## RPS16 Ribosomal protein S16, Chlorocebus sabaeus [A0A0D9QV09]

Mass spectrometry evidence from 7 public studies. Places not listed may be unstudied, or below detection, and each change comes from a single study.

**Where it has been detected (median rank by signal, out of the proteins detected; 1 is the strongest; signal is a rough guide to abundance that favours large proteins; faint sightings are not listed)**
COS-7 cells  #160 of 7900 (1 study)
Vero E6 cells (Chlorocebus sabaeus with Severe acute respiratory syndrome coronavirus 2)  #190 of 2900 (6 studies, 140 to 240)
Vero E6 cells  #320 of 5100 (2 studies, 120 to 520)